## Drosophila melanogaster His2A – Histone H2A

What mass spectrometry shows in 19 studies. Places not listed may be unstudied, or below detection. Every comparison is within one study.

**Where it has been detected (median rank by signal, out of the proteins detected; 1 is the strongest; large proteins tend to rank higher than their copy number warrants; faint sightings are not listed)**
  head [rank 220 of 4600 (4 studies, 160 to 610)]
  testis [rank 260 of 5700 (1 study)]
  larva [rank 320 of 5100 (2 studies, 48 to 590)]
  flight muscle [rank 360 of 2200 (1 study)]
  prepupa [rank 1100 of 6900 (1 study)]
  male accessory gland [rank 510 of 1500 (1 study)]
  S2R+ cells [rank 1200 of 4200 (1 study)]
  whole body [rank 1600 of 4900 (2 studies, 1300 to 1900)]
  preblastoderm embryo extract [rank 1500 of 2500 (1 study)]

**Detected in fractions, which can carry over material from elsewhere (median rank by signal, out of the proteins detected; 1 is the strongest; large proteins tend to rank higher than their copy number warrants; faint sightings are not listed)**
  embryo, nucleus [rank 11 of 3600 (1 study)]
  L2-4 cells, final pellet [rank 11 of 3300 (1 study)]
  L2-4 cells, chromatin [rank 12 of 3400 (1 study)]
  Kc167 cells, nucleus [rank 16 of 3600 (1 study)]
  L2-4 cells, cytoplasm [rank 280 of 3300 (1 study)]
  brain, mitochondria [rank 280 of 2000 (1 study)]
  L2-4 cells, membranes [rank 720 of 3900 (1 study)]
  L2-4 cells, soluble nuclear extract [rank 920 of 3800 (1 study)]
  S2 cells, lipid droplets [rank 1000 of 4100 (1 study)]

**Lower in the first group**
  Fl(2)d knockdown vs lacZ control knockdown — Drosophila S2R+ cells — 1.9-fold (n=4)

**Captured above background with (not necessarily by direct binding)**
  ORC2-GFP pull-down vs Oregon R control pull-down — anti-GFP pull-downs from embryos of Drosophila melanogaster — 29-fold (n=3)
  poly(I:C) vs poly(C) — nucleic acid affinity pull-downs from lysates of Drosophila melanogaster S2 cells — 2.4-fold (n=4)